ilvD1 Dihydroxy-acid dehydratase 1 in Bordetella pertussis

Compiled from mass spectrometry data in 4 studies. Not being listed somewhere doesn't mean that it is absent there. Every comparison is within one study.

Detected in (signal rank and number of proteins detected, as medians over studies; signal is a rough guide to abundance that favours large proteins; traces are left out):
cultured cells; no. 220 of 1500 (4 studies, 150 to 330)

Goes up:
Bordetella pertussis Tohama I cultured in Steiner-Scholte medium | hfq deletion vs wild type, both in iron-depleted medium | 1.8x (n=4)

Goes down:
Bordetella pertussis Tohama I cultured in Steiner-Scholte medium | iron-depleted vs iron-replete medium, wild type | 3.9x (n=4)
Bordetella pertussis Tohama I cultured in Steiner-Scholte medium | iron-depleted vs iron-replete medium, hfq mutant | 2.3x (n=4)